Title: myh7ba – Myosin, heavy chain 7B, cardiac muscle, beta a, Danio rerio

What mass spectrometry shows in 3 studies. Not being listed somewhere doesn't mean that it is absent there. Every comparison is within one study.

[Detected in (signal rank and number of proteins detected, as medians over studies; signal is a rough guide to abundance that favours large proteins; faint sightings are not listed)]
atrium: rank 1000 of 5300 (1 study)
larval trunk: rank 1300 of 5700 (1 study)

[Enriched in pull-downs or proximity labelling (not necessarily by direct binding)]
BONCAT (DBCO-agarose click) pull-downs from whole zebrafish larvae; AHA-labeled (4 mM, 48 h) vs unlabeled control: quantified only in AHA 48 h (n=3)